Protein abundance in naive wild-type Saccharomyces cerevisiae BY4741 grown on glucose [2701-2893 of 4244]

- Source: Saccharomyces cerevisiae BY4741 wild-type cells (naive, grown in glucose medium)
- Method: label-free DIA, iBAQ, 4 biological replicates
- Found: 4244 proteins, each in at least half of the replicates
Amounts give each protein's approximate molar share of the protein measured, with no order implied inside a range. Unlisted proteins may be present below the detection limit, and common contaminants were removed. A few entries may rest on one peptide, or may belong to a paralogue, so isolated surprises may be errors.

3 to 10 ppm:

| Gene | Accession | Description |
| --- | --- | --- |
| AHC2 | P25649 | ADA histone acetyltransferase complex component 2 |
| ALT2 | P52892 | Inactive alanine aminotransferase |
| AMS1 | P22855 | Alpha-mannosidase |
| APL1 | P27351 | AP-2 complex subunit beta |
| ARF3 | P40994 | ADP-ribosylation factor 3 |
| ASK10 | P48361 | Activator of SKN7 protein 10 |
| ATE1 | P16639 | Arginyl-tRNA--protein transferase 1 |
| ATF1 | P40353 | Alcohol O-acetyltransferase 1 |
| ATG18 | P43601 | Autophagy-related protein 18 |
| ATP12 | P22135 | Protein ATP12, mitochondrial |
| BAR1 | P12630 | Barrierpepsin |
| BET4 | Q00618 | Geranylgeranyl transferase type-2 subunit alpha |
| BIK1 | P11709 | Nuclear fusion protein BIK1 |
| BOI1 | P38041 | BEM1-interacting protein 1 |
| BSP1 | Q06604 | F-actin capping regulator BSP1 |
| BUD17 | P53727 | Putative pyridoxal kinase BUD17 |
| BUD27 | P43573 | Bud site selection protein 27 |
| BUD3 | P25558 | Bud site selection protein 3 |
| BUD31 | P25337 | Pre-mRNA-splicing factor BUD31 |
| CBK1 | P53894 | Serine/threonine-protein kinase CBK1 |
| CDC24 | P11433 | Cell division control protein 24 |
| CDD1 | Q06549 | Cytidine deaminase |
| CFT1 | Q06632 | Protein CFT1 |
| CHS1 | P08004 | Chitin synthase 1 |
| CHS7 | P38843 | Chitin synthase export chaperone |
| CMR1 | Q12510 | DNA damage-binding protein CMR1 |
| COG3 | P40094 | Conserved oligomeric Golgi complex subunit 3 |
| COQ1 | P18900 | Hexaprenyl pyrophosphate synthase, mitochondrial |
| COQ11 | Q05892 | MIOREX complex component 2 |
| COQ2 | P32378 | 4-hydroxybenzoate polyprenyltransferase, mitochondrial |
| COQ6 | P53318 | Ubiquinone biosynthesis monooxygenase COQ6, mitochondrial |
| COX15 | P40086 | Heme A synthase COX15 |
| COX5B | P00425 | Cytochrome c oxidase subunit 5B, mitochondrial |
| CPD1 | P53314 | 2',3'-cyclic-nucleotide 3'-phosphodiesterase |
| CRZ1 | P53968 | Transcriptional regulator CRZ1 |
| CSC1 | Q06538 | Calcium permeable stress-gated cation channel 1 |
| CSN12 | P47130 | Cop9 signalosome complex subunit 12 |
| CTF8 | P38877 | Chromosome transmission fidelity protein 8 |
| CYC3 | P06182 | Holocytochrome-c synthase |
| DEP1 | P31385 | Transcriptional regulatory protein DEP1 |
| DHR2 | P36009 | Probable ATP-dependent RNA helicase DHR2 |
| DPB2 | P24482 | DNA polymerase epsilon subunit B |
| DRN1 | P53255 | CWF19-like protein DRN1 |
| DRS2 | P39524 | Phospholipid-transporting ATPase DRS2 |
| DUN1 | P39009 | DNA damage response protein kinase DUN1 |
| ECM15 | P35195 | UPF0045 protein ECM15 |
| ECM21 | P38167 | Protein ECM21 |
| ECM31 | P38122 | 3-methyl-2-oxobutanoate hydroxymethyltransferase |
| EFM2 | P38347 | Protein-lysine N-methyltransferase EFM2 |
| ENB1 | Q08299 | Siderophore iron transporter ENB1 |
| ESC1 | Q03661 | Silent chromatin protein ESC1 |
| EXO70 | P19658 | Exocyst complex component EXO70 |
| FAD1 | P38913 | Flavin adenine dinucleotide synthase |
| FAR7 | P43592 | Factor arrest protein 7 |
| FLC3 | P53121 | Putative flavin carrier protein 3 |
| FOL3 | Q12676 | Dihydrofolate synthetase |
| FRQ1 | Q06389 | Calcium-binding protein NCS-1 |
| GAB1 | P41733 | GPI transamidase component GAB1 |
| GCN2 | P15442 | eIF-2-alpha kinase GCN2 |
| GCY1 | P14065 | Glycerol 2-dehydrogenase (NADP(+)) |
| GMH1 | P36125 | Protein GMH1 |
| GPI12 | P23797 | N-acetylglucosaminyl-phosphatidylinositol de-N-acetylase |
| GTR1 | Q00582 | GTP-binding protein GTR1 |
| GYL1 | Q04322 | Probable GTPase-activating protein GYL1 |
| HAA1 | Q12753 | Transcriptional activator HAA1 |
| HAP2 | P06774 | Transcriptional activator HAP2 |
| HCS1 | P34243 | DNA polymerase alpha-associated DNA helicase A |
| HSH49 | Q99181 | Protein HSH49 |
| HSK3 | P69852 | DASH complex subunit HSK3 |
| HSM3 | P38348 | DNA mismatch repair protein HSM3 |
| ICP55 | P40051 | Intermediate cleaving peptidase 55 |
| IDS2 | P46958 | IME2-dependent-signaling protein |
| IRC25 | Q07951 | Proteasome chaperone 3 |
| ISW2 | Q08773 | ISWI chromatin-remodeling complex ATPase ISW2 |
| KAP120 | Q02932 | Importin beta-like protein KAP120 |
| KRE5 | P22023 | Killer toxin-resistance protein 5 |
| KXD1 | P53158 | Biogenesis of lysosome-related organelles complex 1 subunit KXD1 |
| LAA2 | P32788 | Clathrin adapter accessory protein LAA2 |
| LDH1 | P38139 | Lipid droplet hydrolase 1 |
| LOT6 | Q07923 | NAD(P)H-dependent FMN reductase LOT6 |
| MCD1 | Q12158 | Sister chromatid cohesion protein 1 |
| MDV1 | P47025 | Mitochondrial division protein 1 |
| MED6 | P38782 | Mediator of RNA polymerase II transcription subunit 6 |
| MED7 | Q08278 | Mediator of RNA polymerase II transcription subunit 7 |
| MET4 | P32389 | Transcriptional activator of sulfur metabolism MET4 |
| MFB1 | Q04922 | Mitochondrial F-box protein MFB1 |
| MGM1 | P32266 | Dynamin-like GTPase MGM1, mitochondrial |
| MGR3 | Q04472 | Mitochondrial inner membrane i-AAA protease supercomplex subunit MGR3 |
| MHP1 | P43638 | MAP-homologous protein 1 |
| MNL2 | Q12205 | Putative endoplasmic reticulum mannosidase MNL2 |
| MON2 | P48563 | Protein MON2 |
| MOT1 | P32333 | TATA-binding protein-associated factor MOT1 |
| MRP51 | Q02950 | Small ribosomal subunit protein bS1m |
| MRPL10 | P36520 | Large ribosomal subunit protein uL15m |
| MRPL24 | P36525 | Large ribosomal subunit protein bL28m |
| MRPL50 | P53724 | Large ribosomal subunit protein bL9m |
| MRPL9 | P31334 | Large ribosomal subunit protein uL3m |
| MRPS12 | P53732 | Small ribosomal subunit protein uS12m |
| MSP1 | P28737 | Outer mitochondrial transmembrane helix translocase |
| MTC3 | P53077 | Maintenance of telomere capping protein 3, mitochondrial |
| MTW1 | P39731 | Kinetochore-associated protein MTW1 |
| MUP1 | P50276 | High-affinity methionine permease |
| NAS2 | P40555 | Probable 26S proteasome regulatory subunit p27 |
| NEO1 | P40527 | Phospholipid-transporting ATPase NEO1 |
| NNR1 | P40165 | NAD(P)H-hydrate epimerase |
| NPR3 | P38742 | Nitrogen permease regulator 3 |
| NTE1 | Q04958 | Lysophospholipase NTE1 |
| OCA4 | P25366 | Protein OCA4 |
| OCH1 | P31755 | Initiation-specific alpha-1,6-mannosyltransferase |
| OXA1 | P39952 | Mitochondrial inner membrane protein OXA1 |
| OXR1 | Q08952 | Oxidation resistance protein 1 |
| PAN2 | P53010 | PAN2-PAN3 deadenylation complex catalytic subunit PAN2 |
| PAP2 | P53632 | Poly(A) RNA polymerase protein 2 |
| PCT1 | P13259 | Choline-phosphate cytidylyltransferase |
| PDR1 | P12383 | Transcription factor PDR1 |
| PDS5 | Q04264 | Sister chromatid cohesion protein PDS5 |
| PEP5 | P12868 | E3 ubiquitin-protein ligase PEP5 |
| PEX22 | P39718 | Peroxisome assembly protein 22 |
| PIN2 | Q12057 | [PSI+] induction protein 2 |
| PKC1 | P24583 | Protein kinase C-like 1 |
| PLB2 | Q03674 | Lysophospholipase 2 |
| PNG1 | Q02890 | Peptide-N(4)-(N-acetyl-beta-glucosaminyl)asparagine amidase |
| POF1 | P25576 | Nicotinamide mononucleotide adenylyltransferase |
| POP7 | P38291 | Ribonucleases P/MRP protein subunit POP7 |
| PRP4 | P20053 | U4/U6 small nuclear ribonucleoprotein PRP4 |
| PRP46 | Q12417 | Pre-mRNA-splicing factor PRP46 |
| PTC4 | P38089 | Protein phosphatase 2C homolog 4 |
| RAX1 | Q08760 | Bud site selection protein RAX1 |
| RBA50 | Q04418 | RNA polymerase II-associated protein RBA50 |
| RER2 | P35196 | Dehydrodolichyl diphosphate synthase complex subunit RER2 |
| RGD1 | P38339 | RHO GTPase-activating protein RGD1 |
| RHB1 | P25378 | GTP-binding protein RHB1 |
| RIM11 | P38615 | Serine/threonine-protein kinase RIM11/MSD1 |
| ROX3 | P25046 | Mediator of RNA polymerase II transcription subunit 19 |
| RPC25 | P35718 | DNA-directed RNA polymerase III subunit RPC8 |
| RSC30 | P38781 | Chromatin structure-remodeling complex protein RSC30 |
| RSE1 | Q04693 | Pre-mRNA-splicing factor RSE1 |
| RTG3 | P38165 | Retrograde regulation protein 3 |
| RUP1 | Q12242 | UBA domain-containing protein RUP1 |
| SAP185 | P40856 | SIT4-associating protein SAP185 |
| SCO2 | P38072 | Protein SCO2, mitochondrial |
| SCS3 | P53012 | Acyl-coenzyme A diphosphatase SCS3 |
| SDH3 | P33421 | Succinate dehydrogenase [ubiquinone] cytochrome b subunit, mitochondrial |
| SEC5 | P89102 | Exocyst complex component SEC5 |
| SEN1 | Q00416 | Helicase SEN1 |
| SIN4 | P32259 | Mediator of RNA polymerase II transcription subunit 16 |
| SNF12 | P53628 | Transcription regulatory protein SNF12 |
| SNN1 | P48232 | Biogenesis of lysosome-related organelles complex 1 subunit SNN1 |
| SPC110 | P32380 | Spindle pole body component 110 |
| SPC25 | P40014 | Kinetochore protein SPC25 |
| SPT3 | P06844 | SAGA complex subunit SPT3 |
| SQS1 | P53866 | Protein SQS1 |
| STR2 | P47164 | Cystathionine gamma-synthase |
| SUS1 | Q6WNK7 | SAGA complex subunit SUS1 |
| SYF2 | P53277 | Pre-mRNA-splicing factor SYF2 |
| SYG1 | P40528 | Protein SYG1 |
| TAF13 | P11747 | Transcription initiation factor TFIID subunit 13 |
| TAF3 | Q12297 | Transcription initiation factor TFIID subunit 3 |
| TAF8 | Q03750 | Transcription initiation factor TFIID subunit 8 |
| TAH18 | Q12181 | NADPH-dependent diflavin oxidoreductase 1 |
| TDA2 | P40045 | Topoisomerase I damage affected protein 2 |
| TFB6 | Q08816 | General transcription and DNA repair factor IIH subunit TFB6 |
| TMT1 | P32643 | Trans-aconitate 3-methyltransferase |
| TRA1 | P38811 | SAGA complex/NuA4 acetyltransferase complex subunit TRA1 |
| TRM12 | Q04235 | tRNA wybutosine-synthesizing protein 2 |
| TRM13 | Q12383 | tRNA:m(4)X modification enzyme TRM13 |
| TRR2 | P38816 | Thioredoxin reductase 2, mitochondrial |
| TRS20 | P38334 | Trafficking protein particle complex subunit 20 |
| TRZ1 | P36159 | Ribonuclease Z |
| TY1A-LR4 | P0C2I8 | Transposon Ty1-LR4 Gag polyprotein |
| UFE1 | P41834 | Syntaxin UFE1 |
| URB2 | P47108 | Nucleolar pre-ribosomal-associated protein 2 |
| URK1 | P27515 | Uridine kinase |
| VAC14 | Q06708 | Vacuole morphology and inheritance protein 14 |
| VAM10 | Q08474 | Vacuolar morphogenesis protein 10 |
| VFA1 | P40080 | VPS4-associated protein 1 |
| XDJ1 | P39102 | DnaJ protein homolog XDJ1 |
| XKS1 | P42826 | Xylulose kinase |
| YAF9 | P53930 | Protein AF-9 homolog |
| YIL161W | P40449 | Uncharacterized protein YIL161W |
| YJU2 | P28320 | Splicing factor YJU2 |
| YLR352W | Q06479 | F-box protein YLR352W |
| YMC1 | P32331 | Mitochondrial glycine transporter YMC1 |
| YML082W | Q04533 | Putative cystathionine gamma-synthase YML082W |
| YNR040W | P53736 | Uncharacterized protein YNR040W |
| YOS9 | Q99220 | Protein OS-9 homolog |
| YPL108W | Q02872 | Uncharacterized protein YPL108W |
| YPP1 | P46951 | Cargo-transport protein YPP1 |
| YPQ1 | Q12010 | Vacuolar lysine transporter YPQ1 |
| YPR089W | O13585 | Dilute domain-containing protein YPR089W |
| YPR147C | Q06522 | Lipid droplet-associated triacylglycerol lipase |
| YTA7 | P40340 | ATPase histone chaperone YTA7 |
| YVC1 | Q12324 | Calcium channel YVC1 |